## pyrF, Orotidine 5'-phosphate decarboxylase, Bacillus subtilis [P25971]

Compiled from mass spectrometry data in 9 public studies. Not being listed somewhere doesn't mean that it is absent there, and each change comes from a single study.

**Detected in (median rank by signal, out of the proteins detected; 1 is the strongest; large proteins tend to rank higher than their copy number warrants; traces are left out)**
cultured cells: #300 of 1600 (6 studies, 91 to 1300)
pellicle biofilm: #460 of 2500 (1 study)
spores: #920 of 1800 (1 study)

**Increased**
Bacillus subtilis PY79 cells with stop codons in rsbRA and rsbS and deletion of other stressosome components | 3% ethanol (60 min) vs untreated, in rsbRA/rsbS stop-codon strain | quantified only in Stop ethanol (n=3)

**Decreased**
Bacillus subtilis 168 cells grown in LB | transition phase vs late exponential phase, wild type | 1.8x (n=4)